Snx19 (Sorting nexin 19) in Rattus norvegicus

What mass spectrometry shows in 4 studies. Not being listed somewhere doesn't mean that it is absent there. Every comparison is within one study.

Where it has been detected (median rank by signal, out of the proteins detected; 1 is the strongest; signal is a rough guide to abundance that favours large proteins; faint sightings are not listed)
• neurointermediate lobe of pituitary [rank 3800 of 7400 (2 studies, 3700 to 3900)]
• frontal cortex [rank 4100 of 6700 (1 study)]
• INS-1E cells [rank 6300 of 10000 (1 study)]

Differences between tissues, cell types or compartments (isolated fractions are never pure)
• membrane fraction vs total lysate — Rattus norvegicus INS-1E cells — 2.2× higher (n=3)